RPS3AA, Small ribosomal subunit protein eS1z in Arabidopsis thaliana

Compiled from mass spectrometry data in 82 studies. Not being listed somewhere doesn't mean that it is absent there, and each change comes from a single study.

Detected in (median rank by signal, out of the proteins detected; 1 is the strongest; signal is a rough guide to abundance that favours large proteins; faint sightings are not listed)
- mature pollen | #80 of 3700 (1 study)
- cell suspension culture | #93 of 4800 (1 study)
- embryo | #120 of 1900 (1 study)
- seed | #230 of 4600 (2 studies, 210 to 260)
- whole plant | #240 of 4600 (5 studies, 100 to 490)
- cultured cells | #220 of 3500 (3 studies, 87 to 250)
- rosette | #270 of 2500 (5 studies, 96 to 360)
- root | #470 of 5700 (6 studies, 63 to 1500)
- seedling | #390 of 3800 (19 studies, middle half 280 to 480)
- shoot | #440 of 4400 (5 studies, 200 to 1900)
- seedling (Arabidopsis thaliana with Actinacidiphila cocklensis) | #330 of 2400 (1 study)
- seedling (Arabidopsis thaliana with Actinacidiphila bryophytorum) | #340 of 2400 (1 study)
- dry seed | #380 of 2800 (1 study)
- leaf | #430 of 2100 (17 studies, middle half 350 to 550)
- leaf epidermis (Arabidopsis thaliana with Fusarium graminearum) | #580 of 3600 (1 study)
- leaf epidermis | #600 of 3700 (1 study)
- leaf trichomes | #630 of 940 (1 study)

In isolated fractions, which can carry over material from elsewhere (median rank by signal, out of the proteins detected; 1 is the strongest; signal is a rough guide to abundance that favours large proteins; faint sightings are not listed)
- leaf, cell wall | #14 of 2300 (1 study)
- root, plasma membrane | #42 of 4800 (1 study)
- cultured cells, clathrin-coated vesicles | #85 of 3400 (1 study)
- cell suspension culture, soluble fraction | #120 of 6000 (1 study)
- leaf, membranes | #95 of 2000 (2 studies, 86 to 100)
- seed, monosomes | #300 of 6300 (1 study)
- inflorescence, nuclei-enriched extract | #210 of 3200 (1 study)
- seed, polysomes | #350 of 5300 (1 study)
- leaf, Golgi apparatus | #210 of 730 (1 study)
- leaf, thylakoid membranes | #350 of 2000 (1 study)
- cotyledon, soluble fraction | #350 of 1800 (1 study)
- leaf, ammonium sulfate fraction | #320 of 1300 (1 study)
- leaf nuclei, nuclear extract | #360 of 1600 (1 study)
- hypocotyl, cytosol | #840 of 2900 (1 study)

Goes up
- combined high light and chilling stress (72 h) vs control conditions, in Col-0, in rosette leaves of Arabidopsis thaliana Col-0 plants: 1.8-fold (n=3)
- 26 h vs 6 h after imbibition, in seeds of Arabidopsis thaliana Col-0: 1.8-fold (n=3)

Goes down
- cold (5 °C, 7 days) at low light vs 20 °C at standard light, both with dexamethasone, in leaves of hydroponically grown Arabidopsis thaliana plants carrying dexamethasone-inducible HvCKX2 (DEX:CKX): 5.5-fold
- 72 h vs 48 h after imbibition, in seeds of Arabidopsis thaliana Col-0: 2-fold (n=3)
- Cvi-0 vs Col-0, imbibed seeds, polysomal fraction, in seeds of Arabidopsis thaliana accession Cvi-0 vs seeds of Arabidopsis thaliana accession Col-0: 2.5-fold (n=3)

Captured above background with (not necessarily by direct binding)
- FUL-GFP pull-down vs control anti-GFP IP without FUL-GFP, in anti-GFP immunoprecipitates from nuclei of inflorescence meristems of Arabidopsis thaliana 35S:AP1-GR ap1 cal plants: quantified only in IM FUL-GFP IP (n=2)
- UV crosslinked vs non-crosslinked oligo(dT) capture, in oligo(dT) RNA interactome capture pull-downs from leaves of mature Arabidopsis thaliana Col-0 plants: 9.5-fold (n=4)
- YFP-RH3 pull-down vs untransformed control, Pst DC3000 hrcC- inoculated, in anti-GFP pull-downs from leaves of adult Arabidopsis thaliana plants inoculated with Pseudomonas syringae pv. tomato DC3000 hrcC-: 3.9-fold (n=3)
- YFP-RH3 pull-down vs untransformed control, Pst DC3000 (HopZ1a) inoculated, in anti-GFP pull-downs from leaves of adult Arabidopsis thaliana plants inoculated with Pseudomonas syringae pv. tomato DC3000 (HopZ1a): 3.8-fold (n=3)
- FUL-GFP pull-down vs control anti-GFP IP without FUL-GFP, in anti-GFP immunoprecipitates from nuclei of stage 12-16 pistils of Arabidopsis thaliana: quantified only in Pistil FUL-GFP IP (n=3)
- GFP-FREE1 pull-down vs GFP alone, in anti-GFP pull-downs from Arabidopsis thaliana seedlings: quantified only in GFP-FREE1 (n=3)
- TML-GFP pull-down vs Col-0 control pull-down, in anti-GFP pull-downs from 5-day-old Arabidopsis thaliana seedlings: 4.4-fold (n=3)
- ERC1-TurboID pull-down vs TurboID alone, in streptavidin pull-downs of biotinylated proteins from Arabidopsis thaliana seedlings expressing TurboID: 2.1-fold (n=3)

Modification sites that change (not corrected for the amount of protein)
- K55 ubiquitination (K-ε-GG) (Q9CAV0): dexamethasone (10 µM, 6 h, VND7 induction) vs mock, in VND7-VP16-GR line, in 10-day-old Arabidopsis thaliana seedlings: 2-fold lower (n=4)